## CG1092 – CG1092, isoform C, Drosophila melanogaster

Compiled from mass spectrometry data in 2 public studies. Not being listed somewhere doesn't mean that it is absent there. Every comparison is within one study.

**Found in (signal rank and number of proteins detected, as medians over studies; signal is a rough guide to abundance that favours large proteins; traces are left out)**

S2R+ cells | rank 1800 of 4200 (1 study)

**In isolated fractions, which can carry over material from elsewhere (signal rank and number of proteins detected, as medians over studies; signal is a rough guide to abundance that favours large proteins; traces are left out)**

S2 cells, lipid droplets | rank 550 of 4100 (1 study)

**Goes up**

Fl(2)d knockdown vs lacZ control knockdown — Drosophila S2R+ cells — 1.6× (n=4)